**acnB – Aconitate hydratase B, Citrobacter rodentium**

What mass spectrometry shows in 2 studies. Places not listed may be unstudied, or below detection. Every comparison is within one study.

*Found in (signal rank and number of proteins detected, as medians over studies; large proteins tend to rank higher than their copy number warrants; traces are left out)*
• colon epithelium (Mus musculus with Citrobacter rodentium) | #4300 of 6300 (1 study)

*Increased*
• wild-type C. rodentium-attached cells (6 dpi) vs uninfected, in EpCAM+ colonic epithelial cells sorted from distal colon of C57BL/6 mice: 14× (n=3)
• CRM12 C. rodentium-attached cells (6 dpi) vs uninfected, in EpCAM+ colonic epithelial cells sorted from distal colon of C57BL/6 mice: 4.9× (n=3)
• C. rodentium-attached vs non-attached cells, wild-type infection at 6 dpi, in EpCAM+ colonic epithelial cells sorted from distal colon of C57BL/6 mice: 9.2× (n=3)
• C. rodentium-attached vs non-attached cells, CRM12 infection at 6 dpi, in EpCAM+ colonic epithelial cells sorted from distal colon of C57BL/6 mice: 3.6× (n=3)